SAP3, Zinc finger A20 and AN1 domain-containing stress-associated protein 3, Arabidopsis thaliana

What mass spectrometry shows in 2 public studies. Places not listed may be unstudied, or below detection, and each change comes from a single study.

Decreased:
• Arabidopsis thaliana plants | carbon starvation vs control with carbon, in atg5 knockout | 3.2x (n=4)

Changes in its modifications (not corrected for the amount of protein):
• K102 ubiquitination (K-ε-GG) (Q9ZNU9): 10-day-old Arabidopsis thaliana seedlings | dexamethasone (10 µM, 6 h, VND7 induction) vs mock, in VND7-VP16-GR line | 5.2x higher (n=4)
• K150 ubiquitination (K-ε-GG) (Q9ZNU9): 10-day-old Arabidopsis thaliana seedlings | dexamethasone (10 µM, 6 h, VND7 induction) vs mock, in VND7-VP16-GR line | 2.8x higher (n=4)